# Canis lupus DBN1 – Drebrin 1

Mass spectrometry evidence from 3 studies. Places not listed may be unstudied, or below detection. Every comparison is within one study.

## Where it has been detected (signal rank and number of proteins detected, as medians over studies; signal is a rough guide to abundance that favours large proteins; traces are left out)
endothelial colony-forming cells; no. 500 of 7200 (1 study)
mammary tumor; no. 1200 of 2000 (1 study)

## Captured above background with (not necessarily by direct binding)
Pals1-APEX2-EGFP (0 min) vs NES-APEX2 control [streptavidin pull-downs of APEX2 proximity-labelled proteins from MDCK-II cells]: 2.2x (n=4)